Title: 2,6-Diaminoheptanedioic acid

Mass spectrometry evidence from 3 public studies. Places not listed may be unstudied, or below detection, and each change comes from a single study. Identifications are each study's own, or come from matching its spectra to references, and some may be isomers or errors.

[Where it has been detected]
blood serum (Mus musculus); 1 study
blood serum (Mus musculus with Bacteroides thetaiotaomicron with Collinsella aerofaciens with Eubacterium rectale with Parabacteroides distasonis with Edwardsiella tarda); 1 study
blood serum (Mus musculus with Bacteroides thetaiotaomicron with Collinsella aerofaciens with Eubacterium rectale with Parabacteroides distasonis with Edwardsiella tarda with Clostridium sporogenes); 1 study
blood serum (Mus musculus with Bacteroides thetaiotaomicron); 1 study
blood serum (Mus musculus with Clostridium sporogenes); 1 study
cecal contents (Mus musculus); 1 study
liver (Mus musculus); 1 study
spleen (Mus musculus); 1 study
urine (Mus musculus); 1 study
blood plasma (Mus musculus); 1 study

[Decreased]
cecum content of 12-week-old mice; SPF microbiota colonization vs germ-free: 1.6-fold (n=7)